# Equus caballus Ts translation elongation factor, mitochondrial (TSFM) [A0A9L0RM92]

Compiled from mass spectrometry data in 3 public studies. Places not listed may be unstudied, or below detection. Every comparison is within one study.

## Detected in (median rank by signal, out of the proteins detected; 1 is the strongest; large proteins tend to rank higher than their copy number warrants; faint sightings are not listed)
  left ventricle; #860 of 3600 (2 studies, 810 to 910)
  right ventricle; #980 of 4600 (1 study)
  right atrium; #1000 of 3900 (2 studies)
  left atrium; #1000 of 3800 (2 studies, 980 to 1100)
  superficial digital flexor tendon; #2500 of 4600 (1 study)
  common digital extensor tendon; #2600 of 3800 (1 study)